**Os05g0392700, Os05g0392700 protein in Oryza sativa [B9FI34]**

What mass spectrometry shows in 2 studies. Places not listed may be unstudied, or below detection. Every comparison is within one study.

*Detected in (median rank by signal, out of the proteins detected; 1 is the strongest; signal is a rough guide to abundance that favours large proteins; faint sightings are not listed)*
* seed — #990 of 6000 (1 study)
* leaf — #3000 of 7700 (2 studies, 1300 to 4600)

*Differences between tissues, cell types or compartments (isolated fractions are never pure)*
* Oryza sativa; seed vs leaf: 1.6× higher (n=3)